PA14_57900 (3-deoxy-D-manno-octulosonate 8-phosphate phosphatase KdsC) in Pseudomonas aeruginosa

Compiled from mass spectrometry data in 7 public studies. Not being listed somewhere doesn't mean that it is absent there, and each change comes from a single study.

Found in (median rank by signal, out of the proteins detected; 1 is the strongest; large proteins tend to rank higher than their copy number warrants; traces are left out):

- pellicle biofilm | #620 of 1800 (1 study)
- cultured cells | #950 of 2400 (5 studies, 380 to 1200)

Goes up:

- Pseudomonas aeruginosa UCBPP-PA14 cells in MOPS minimal medium; nutrient-replete growth vs 48 h nitrogen starvation: 7.6-fold (n=4)

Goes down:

- Pseudomonas aeruginosa PA14 liquid cultures; 6 h vs 1 h of growth: 1.8-fold (n=4)
- Pseudomonas aeruginosa PA14 liquid cultures; 10 h vs 1 h of growth: 2.1-fold (n=4)